## Small molecules in raw black beans (Phaseolus vulgaris, Black Turtle) by negative-mode LC-MS

Black Turtle beans from grocery stores were freeze-dried, ground to powder and profiled by reversed-phase liquid chromatography–mass spectrometry in negative ion mode. This mode favours acidic and anionic compounds such as organic acids, phenolic acids, fatty acids and sugar conjugates, so neutral and basic molecules are under-represented.

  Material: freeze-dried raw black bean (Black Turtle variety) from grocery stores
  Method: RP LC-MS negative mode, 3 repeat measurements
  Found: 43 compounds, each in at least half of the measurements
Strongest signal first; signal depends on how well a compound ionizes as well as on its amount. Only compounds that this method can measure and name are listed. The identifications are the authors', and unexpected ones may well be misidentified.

rank,compound,found in
1,Citric acid,3/3
2,Raffinose,3/3
3,Aconitic acid,3/3
4,Soyasaponin I,3/3
5,Oleoyl ethanolamide,3/3
6,Digalactosylglycerol (tentative),3/3
7,Uridine,3/3
8,FA 18:3,3/3
9,Ferulic acid,3/3
10,2-Methylcitric acid or Homocitric acid,3/3
11,Pantothenic acid,3/3
12,Soyasaponin III,3/3
13,Syringic acid,3/3
14,2-Aminoadipic acid,3/3
15,4-Hydroxycinnamic acid,3/3
16,Sinapic acid,3/3
17,Dihydrokaempferol,3/3
18,LPG 16:0 (tentative),3/3
19,6-Oxopiperidine-2-carboxylic acid,3/3
20,Phosphoethanolamine,3/3
21,4-Hydroxybenzoic acid,3/3
22,2-Hydroxy-3-methylvaleric acid,3/3
23,Xanthosine,3/3
24,Inosine,2/3
25,Vanillic acid,3/3
26,N-Acetylphenylalanine,3/3
27,Ethyl beta-glucopyranoside,3/3
28,DGMG 16:0 (tentative),2/3
29,Octadecenedioic acid,3/3
30,Glycerol,3/3
31,FA 20:2,2/3
32,S-Adenosylhomocysteine,3/3
33,FA 22:1,2/3
34,N-Acetylleucine,3/3
35,N-Acetyltyrosine,3/3
36,O-Sulfotyrosine,3/3
37,N-Acetylisoleucine,3/3
38,NAD+,2/3
39,N-Acetylvaline,3/3
40,Phytic acid,3/3
41,Octadecadienedioic acid (tentative),3/3
42,LPA 18:2 (tentative),2/3
43,Indolelactic acid,2/3

Raffinose, a galactosyl-sucrose oligosaccharide typical of legume seeds, gives one of the strongest signals after citric acid. Soyasaponins I and III, triterpenoid saponins characteristic of beans and soybeans, are also detected, as is phytic acid, the seed phosphate store. Intensities reflect ionisation efficiency as well as amount, so ranks are not comparable between chemical classes.